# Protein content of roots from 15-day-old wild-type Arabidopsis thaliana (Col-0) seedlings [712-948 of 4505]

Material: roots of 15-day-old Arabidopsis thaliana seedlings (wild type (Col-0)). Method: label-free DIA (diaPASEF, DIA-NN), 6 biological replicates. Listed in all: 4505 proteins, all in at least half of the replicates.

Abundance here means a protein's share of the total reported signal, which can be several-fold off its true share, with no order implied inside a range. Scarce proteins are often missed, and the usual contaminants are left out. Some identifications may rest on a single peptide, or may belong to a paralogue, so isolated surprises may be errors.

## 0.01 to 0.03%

| gene | protein id | protein |
| --- | --- | --- |
| 4CL1 | Q42524 | 4-coumarate--CoA ligase 1 |
| ABCG34 | Q7PC87 | ABC transporter G family member 34 |
| ABCG35 | Q7PC86 | ABC transporter G family member 35 |
| ABCG36 | Q9XIE2 | ABC transporter G family member 36 |
| ABCG7 | Q9ZU35 | ABC transporter G family member 7 |
| ABH1 | Q9SIU2 | Nuclear cap-binding protein subunit 1 |
| ACA1 | O04846 | Alpha carbonic anhydrase 1, chloroplastic |
| ACA8 | Q9LF79 | Calcium-transporting ATPase 8, plasma membrane-type |
| ADF10 | Q9LQ81 | Actin-depolymerizing factor 10 |
| AGAL3 | Q8VXZ7 | Alpha-galactosidase 3 |
| AHA7 | Q9LY32 | ATPase 7, plasma membrane-type |
| AIM1 | Q9ZPI6 | Peroxisomal fatty acid beta-oxidation multifunctional protein AIM1 |
| ALATS | P36428 | Alanine--tRNA ligase |
| ALDH12A1 | Q8VZC3 | Delta-1-pyrroline-5-carboxylate dehydrogenase 12A1, mitochondrial |
| ALDH2B4 | Q9SU63 | Aldehyde dehydrogenase family 2 member B4, mitochondrial |
| AOC4 | Q93ZC5 | Allene oxide cyclase 4, chloroplastic |
| AOX1B | O23913 | Ubiquinol oxidase 1b, mitochondrial |
| APM1 | Q8VZH2 | Aminopeptidase M1 |
| APS1 | Q9LIK9 | ATP sulfurylase 1, chloroplastic |
| ARD3 | Q8W108 | Acireductone dioxygenase 3 |
| ARGAH2 | Q9ZPF5 | Arginase 2, chloroplastic/mitochondrial |
| ARID2 | Q9LDD4 | AT-rich interactive domain-containing protein 2 |
| ASNAP2 | Q9SPE6 | Alpha-soluble NSF attachment protein 2 |
| ASP3 | P46644 | Aspartate aminotransferase 3, chloroplastic |
| At1g02335 | Q9FZ27 | Germin-like protein subfamily 2 member 2 |
| At1g08160 | Q8VZ13 | Uncharacterized protein At1g08160 |
| At1g11303 | Q9SXB5 | G-type lectin S-receptor-like serine/threonine-protein kinase At1g11303 |
| At1g22440 | Q9SK87 | Alcohol dehydrogenase-like 2 |
| At1g29880 | O23627 | Glycine--tRNA ligase, mitochondrial 1 |
| At1g30630 | Q9SA78 | Coatomer subunit epsilon-1 |
| At1g43140 | P0CH31 | Putative cullin-like protein 1 |
| At1g73230 | Q9CAT7 | Nascent polypeptide-associated complex subunit beta |
| At1g79990 | Q9CAA0 | Coatomer subunit beta'-1 |
| At1g80270 | Q9C977 | Pentatricopeptide repeat-containing protein At1g80270, mitochondrial |
| At2g20760 | Q9SKU1 | Clathrin light chain 1 |
| At2g21390 | Q9SJT9 | Coatomer subunit alpha-2 |
| At2g27730 | Q9ZUX4 | Uncharacterized protein At2g27730, mitochondrial |
| At2g28815 | Q84WZ8 | Putative ribosomal protein uL16-like, mitochondrial |
| At2g33220 | O49313 | NADH dehydrogenase [ubiquinone] 1 alpha subcomplex subunit 13-B |
| At2g33255 | Q8RYE9 | Haloacid dehalogenase-like hydrolase domain-containing protein At2g33255 |
| At2g45300 | P05466 | 3-phosphoshikimate 1-carboxyvinyltransferase, chloroplastic |
| At3g03100 | Q9M9M9 | Probable NADH dehydrogenase [ubiquinone] 1 alpha subcomplex subunit 12 |
| At3g18410 | Q94C12 | NADH dehydrogenase [ubiquinone] 1 beta subcomplex subunit 10-B |
| At3g62120 | Q9M1R2 | Proline--tRNA ligase, cytoplasmic |
| At4g11060 | Q84J78 | Single-stranded DNA-binding protein, mitochondrial |
| At4g12770 | Q0WQ57 | Auxilin-related protein 2 |
| At4g22670 | Q93YR3 | FAM10 family protein At4g22670 |
| At4g24830 | Q9SZX3 | Argininosuccinate synthase, chloroplastic |
| At5g05010 | Q93Y22 | Coatomer subunit delta |
| At5g11770 | Q42577 | NADH dehydrogenase [ubiquinone] iron-sulfur protein 7, mitochondrial |
| At5g27470 | Q39230 | Serine--tRNA ligase, cytoplasmic |
| At5g55070 | Q9FLQ4 | Dihydrolipoyllysine-residue succinyltransferase component of 2-oxoglutarate dehydrogenase complex 1, mitochondrial |
| BAG7 | Q9LVA0 | BAG family molecular chaperone regulator 7 |
| BCCP2 | Q9LLC1 | Biotin carboxyl carrier protein of acetyl-CoA carboxylase 2, chloroplastic |
| BFRUCT4 | Q39041 | Acid beta-fructofuranosidase 4, vacuolar |
| BPG2 | Q8W4I6 | GTP-binding protein BRASSINAZOLE INSENSITIVE PALE GREEN 2, chloroplastic |
| BTR1 | Q9LZ82 | Protein BTR1 |
| CAP1 | O65902 | Cyclase-associated protein 1 |
| CBSDUFCH1 | Q9LK65 | Putative DUF21 domain-containing protein At3g13070, chloroplastic |
| CCT1 | P28769 | T-complex protein 1 subunit alpha |
| CCT2 | Q940P8 | T-complex protein 1 subunit beta |
| CHI1 | P41088 | Chalcone--flavanone isomerase 1 |
| CINV1 | Q9LQF2 | Alkaline/neutral invertase CINV1 |
| CLPC1 | Q9FI56 | Chaperone protein ClpC1, chloroplastic |
| CML27 | Q9LE22 | Probable calcium-binding protein CML27 |
| COG5 | Q9C9V9 | Conserved oligomeric Golgi complex subunit 5 |
| CPK3 | Q42479 | Calcium-dependent protein kinase 3 |
| CPN60B1 | P21240 | Chaperonin 60 subunit beta 1, chloroplastic |
| CRT2 | Q38858 | Calreticulin-2 |
| CSE | Q9C942 | Caffeoylshikimate esterase |
| CSY3 | Q9SJH7 | Citrate synthase 3, peroxisomal |
| CWINV1 | Q43866 | Beta-fructofuranosidase, insoluble isoenzyme CWINV1 |
| CYP21-2 | Q8L8W5 | Peptidyl-prolyl cis-trans isomerase CYP21-2 |
| CYP71B37 | Q9LIP3 | Cytochrome P450 71B37 |
| CYP71B6 | O65787 | Cytochrome P450 71B6 |
| CYP81F4 | Q9SZU1 | Cytochrome P450 81F4 |
| CYSC1 | Q9S757 | Bifunctional L-3-cyanoalanine synthase/cysteine synthase C1, mitochondrial |
| CYSD2 | Q9SXS7 | Bifunctional L-3-cyanoalanine synthase/cysteine synthase D2 |
| CYTB5-D | Q9ZWT2 | Cytochrome B5 isoform D |
| DAP | Q93ZN9 | LL-diaminopimelate aminotransferase, chloroplastic |
| DBP | O80837 | Remorin |
| DCP5 | Q9C658 | Protein decapping 5 |
| DDB1B | O49552 | DNA damage-binding protein 1b |
| DHS1 | P29976 | Phospho-2-dehydro-3-deoxyheptonate aldolase 1, chloroplastic |
| DIR20 | Q9C891 | Dirigent protein 20 |
| DRP1C | Q8LF21 | Phragmoplastin DRP1C |
| E1-BETA-2 | O64688 | Pyruvate dehydrogenase E1 component subunit beta-3, chloroplastic |
| EFTS | Q5XF75 | Elongation factor Ts, mitochondrial |
| EIF6-2 | Q9M060 | Eukaryotic translation initiation factor 6-2 |
| EMB1144 | P57720 | Chorismate synthase, chloroplastic |
| ENGASE2 | Q9SRL4 | Cytosolic endo-beta-N-acetylglucosaminidase 2 |
| EXL2 | Q9FE06 | Protein EXORDIUM-like 2 |
| FER1 | Q39101 | Ferritin-1, chloroplastic |
| FKBP12 | Q8LGG0 | Peptidyl-prolyl cis-trans isomerase FKBP12 |
| FLN2 | F4I0K2 | Fructokinase-like 2, chloroplastic |
| FOLD2 | Q9LHH7 | Bifunctional protein FolD 2 |
| FPP6 | Q9C698 | Filament-like plant protein 6 |
| FRO1 | Q9FJW4 | NADH dehydrogenase [ubiquinone] iron-sulfur protein 4, mitochondrial |
| G6PD3 | Q8L743 | Glucose-6-phosphate 1-dehydrogenase 3, chloroplastic |
| GAMMA-ADR | Q84K16 | AP-1 complex subunit gamma-1 |
| GDH1 | Q43314 | Glutamate dehydrogenase 1 |
| GDI1 | Q96254 | Guanosine nucleotide diphosphate dissociation inhibitor 1 |
| GLB1 | Q9ZST4 | Nitrogen regulatory protein P-II homolog |
| GLO2 | Q9LRS0 | Glycolate oxidase 2 |
| GLR3.7 | Q9SDQ4 | Glutamate receptor 3.7 |
| GLU2 | Q9T0P4 | Ferredoxin-dependent glutamate synthase 2, chloroplastic |
| GRXC2 | Q9FNE2 | Glutaredoxin-C2 |
| GSDA | Q94BU8 | Guanosine deaminase |
| GSTU20 | Q8L7C9 | Glutathione S-transferase U20 |
| HISN2 | O82768 | Histidine biosynthesis bifunctional protein hisIE, chloroplastic |
| HISN8 | Q9C5U8 | Histidinol dehydrogenase, chloroplastic |
| HMGS | P54873 | Hydroxymethylglutaryl-CoA synthase |
| HXK1 | Q42525 | Hexokinase-1 |
| IMDH1 | Q9FMT1 | 3-isopropylmalate dehydrogenase 1, chloroplastic |
| IMPA2 | F4JL11 | Importin subunit alpha-2 |
| JAL20 | O80998 | Jacalin-related lectin 20 |
| KCR1 | Q8L9C4 | Very-long-chain 3-oxoacyl-CoA reductase 1 |
| LPD1 | Q9M5K3 | Dihydrolipoyl dehydrogenase 1, mitochondrial |
| LTA2 | Q9SQI8 | Dihydrolipoyllysine-residue acetyltransferase component 4 of pyruvate dehydrogenase complex, chloroplastic |
| LYSA2 | Q94A94 | Diaminopimelate decarboxylase 2, chloroplastic |
| MBF1A | Q9SJI8 | Multiprotein-bridging factor 1a |
| MMT1 | Q9LTB2 | Methionine S-methyltransferase |
| NADP-ME1 | O82191 | NADP-dependent malic enzyme 1 |
| NCBP | Q9FK59 | Eukaryotic translation initiation factor NCBP |
| NQR | Q9LK88 | NADPH:quinone oxidoreductase |
| NTF2 | Q9FME2 | Nuclear transport factor 2 |
| OASB | P47999 | Cysteine synthase, chloroplastic/chromoplastic |
| OSCA3.1 | Q9C8G5 | Hyperosmolality-gated Ca2+ permeable channel 3.1 |
| OVA5 | Q9LJE2 | Lysine--tRNA ligase, chloroplastic/mitochondrial |
| P5CSB | P54888 | Delta-1-pyrroline-5-carboxylate synthase B |
| PAA1 | O81146 | Proteasome subunit alpha type-6-A |
| PAB1 | O23708 | Proteasome subunit alpha type-2-A |
| PAB4 | O22173 | Polyadenylate-binding protein 4 |
| PAE7 | Q940J8 | Pectin acetylesterase 7 |
| PAL2 | P45724 | Phenylalanine ammonia-lyase 2 |
| PAP26 | Q949Y3 | Bifunctional purple acid phosphatase 26 |
| PATL4 | Q94C59 | Patellin-4 |
| PBL24 | Q1PE89 | Probable serine/threonine-protein kinase PBL24 |
| PBP2 | O04313 | PYK10-binding protein 2 |
| PDH-E1 ALPHA | O24457 | Pyruvate dehydrogenase E1 component subunit alpha-3, chloroplastic |
| PDIL1-3 | Q8VX13 | Protein disulfide isomerase-like 1-3 |
| PDIL1-4 | Q9FF55 | Protein disulfide isomerase-like 1-4 |
| PDIL2-3 | O48773 | Protein disulfide-isomerase 2-3 |
| PDS5A | B6EUB3 | Sister chromatid cohesion protein PDS5 homolog A |
| PER16 | Q96518 | Peroxidase 16 |
| PER21 | Q42580 | Peroxidase 21 |
| PER30 | Q9LSY7 | Peroxidase 30 |
| PER69 | Q96511 | Peroxidase 69 |
| PFK5 | Q8VYN6 | ATP-dependent 6-phosphofructokinase 5, chloroplastic |
| PGI1 | Q8H103 | Glucose-6-phosphate isomerase 1, chloroplastic |
| PHB2 | Q9ZNT7 | Prohibitin-2, mitochondrial |
| PIP1-3 | Q08733 | Aquaporin PIP1-3 |
| PKP2 | Q9FLW9 | Plastidial pyruvate kinase 2 |
| PLC5 | Q944C2 | Phosphoinositide phospholipase C 5 |
| PMDH1 | O82399 | Malate dehydrogenase 1, peroxisomal |
| PME12 | O48711 | Probable pectinesterase/pectinesterase inhibitor 12 |
| PME6 | O49298 | Probable pectinesterase/pectinesterase inhibitor 6 |
| PMM | O80840 | Phosphomannomutase |
| PP2A4 | P48578 | Serine/threonine-protein phosphatase PP2A-4 catalytic subunit |
| PP2AA1 | Q38845 | Serine/threonine-protein phosphatase 2A 65 kDa regulatory subunit A alpha isoform |
| PPI1 | O23144 | Proton pump-interactor 1 |
| PSAT2 | Q9SHP0 | Phosphoserine aminotransferase 2, chloroplastic |
| PUB56 | Q8GXQ7 | U-box domain-containing protein 56 |
| PUMP1 | O81845 | Mitochondrial uncoupling protein 1 |
| PURA | Q96529 | Adenylosuccinate synthetase, chloroplastic |
| RABA4A | Q9FJN8 | Ras-related protein RABA4a |
| RABA5E | P19892 | Ras-related protein RABA5e |
| RABG3A | Q948K8 | Ras-related protein RABG3a |
| RABG3F | Q9LS94 | Ras-related protein RABG3f |
| RACK1B | Q9C4Z6 | Small ribosomal subunit protein RACK1y |
| RAD23D | Q84L30 | Ubiquitin receptor RAD23d |
| RBG4 | Q9LIS2 | Glycine-rich RNA-binding protein 4, mitochondrial |
| RD21C | Q9LT78 | Probable cysteine protease RD21C |
| RER2 | Q9C9Z3 | Protein RETICULATA-RELATED 2, chloroplastic |
| RER4 | Q94CJ5 | Protein RETICULATA-RELATED 4, chloroplastic |
| RFS5 | Q9FND9 | Probable galactinol--sucrose galactosyltransferase 5 |
| RH11 | Q8LA13 | DEAD-box ATP-dependent RNA helicase 11 |
| RPL17B | P51413 | Large ribosomal subunit protein uL22y |
| RPL7D | Q9LHP1 | Large ribosomal subunit protein uL30w |
| RPN12A | Q9SGW3 | 26S proteasome non-ATPase regulatory subunit 8 homolog A |
| RPN2 | Q93Z16 | Dolichyl-diphosphooligosaccharide--protein glycosyltransferase subunit 2 |
| RPN2A | O48844 | 26S proteasome non-ATPase regulatory subunit 1 homolog A |
| RPN3A | Q9LNU4 | 26S proteasome non-ATPase regulatory subunit 3 homolog A |
| RPN8A | O24412 | 26S proteasome non-ATPase regulatory subunit 7 homolog A |
| RPS10A | Q9SW09 | Small ribosomal subunit protein eS10z |
| RPS2D | Q9SCM3 | Small ribosomal subunit protein uS5w |
| rps3 | P56798 | Small ribosomal subunit protein uS3c |
| RPT5A | Q9SEI2 | 26S proteasome regulatory subunit 6A homolog A |
| RSZ22 | O81126 | Serine/arginine-rich splicing factor RSZ22 |
| RTNLB1 | Q9SUR3 | Reticulon-like protein B1 |
| SAD2 | F4IRR2 | Importin beta-like SAD2 |
| SBP1 | O23264 | Selenium-binding protein 1 |
| SBT1.4 | Q9LVJ1 | Subtilisin-like protease SBT1.4 |
| SCPL49 | P32826 | Serine carboxypeptidase-like 49 |
| SDH5 | Q9SX77 | Succinate dehydrogenase subunit 5, mitochondrial |
| SDH6 | Q941A6 | Succinate dehydrogenase subunit 6, mitochondrial |
| SECA1 | Q9SYI0 | Protein translocase subunit SECA1, chloroplastic |
| SFGH | Q8LAS8 | S-formylglutathione hydrolase |
| SGT1B | Q9SUT5 | Protein SGT1 homolog B |
| SSL12 | P94111 | Protein STRICTOSIDINE SYNTHASE-LIKE 12 |
| SSL8 | Q9M1J7 | Protein STRICTOSIDINE SYNTHASE-LIKE 8 |
| SSU1 | Q9ZW85 | 3-isopropylmalate dehydratase small subunit 1 |
| SSU3 | Q9LYT7 | 3-isopropylmalate dehydratase small subunit 3 |
| STY17 | Q8RWL6 | Serine/threonine-protein kinase STY17 |
| SUMO1 | P55852 | Small ubiquitin-related modifier 1 |
| SUR1 | Q9SIV0 | S-alkyl-thiohydroximate lyase SUR1 |
| SYT1 | Q9SKR2 | Synaptotagmin-1 |
| TGG5 | Q3ECS3 | Myrosinase 5 |
| TIC214 | P56785 | Protein TIC 214 |
| TIF3A1 | Q9LD55 | Eukaryotic translation initiation factor 3 subunit A |
| TIF3B1 | Q9C5Z1 | Eukaryotic translation initiation factor 3 subunit B |
| TIF3E1 | Q9C5Z3 | Eukaryotic translation initiation factor 3 subunit E |
| TIF3F1 | O04202 | Eukaryotic translation initiation factor 3 subunit F |
| TIF3I1 | Q38884 | Eukaryotic translation initiation factor 3 subunit I |
| TIM9 | Q9XGX9 | Mitochondrial import inner membrane translocase subunit TIM9 |
| TMN8 | F4KIB2 | Transmembrane 9 superfamily member 8 |
| TOM40-1 | Q9LHE5 | Mitochondrial import receptor subunit TOM40-1 |
| TPP2 | F4JVN6 | Tripeptidyl-peptidase 2 |
| TPS27/TPS23 | P0DI76 | 1,8-cineole synthase 1, chloroplastic |
| TS1 | Q9S7B5 | Threonine synthase 1, chloroplastic |
| TSB1 | P14671 | Tryptophan synthase beta chain 1, chloroplastic |
| TSN1 | Q8VZG7 | Ribonuclease TUDOR 1 |
| UBC35 | Q94A97 | Ubiquitin-conjugating enzyme E2 35 |
| UEV1D | Q9SVD7 | Ubiquitin-conjugating enzyme E2 variant 1D |
| UGD3 | Q9LF33 | UDP-glucose 6-dehydrogenase 3 |
| UP3 | Q9SIP1 | Stress-response A/B barrel domain-containing protein UP3 |
| UXS4 | Q8S8T4 | UDP-glucuronic acid decarboxylase 4 |
| VEP1 | Q9STX2 | 3-oxo-Delta(4,5)-steroid 5-beta-reductase |
| VHA-F | Q9ZQX4 | V-type proton ATPase subunit F |
| VIPP1 | O80796 | Membrane-associated protein VIPP1, chloroplastic |
| VPS35C | A8R7K9 | Vacuolar protein sorting-associated protein 35C |
| VSP1 | O49195 | Vegetative storage protein 1 |
| WIT2 | A8MQR0 | WPP domain-interacting tail-anchored protein 2 |
| WPP2 | Q9C500 | WPP domain-containing protein 2 |
| XTH4 | Q39099 | Xyloglucan endotransglucosylase/hydrolase protein 4 |
| XYLA | Q9FKK7 | Xylose isomerase |
| ZIP2 | Q9LTH9 | Zinc transporter 2 |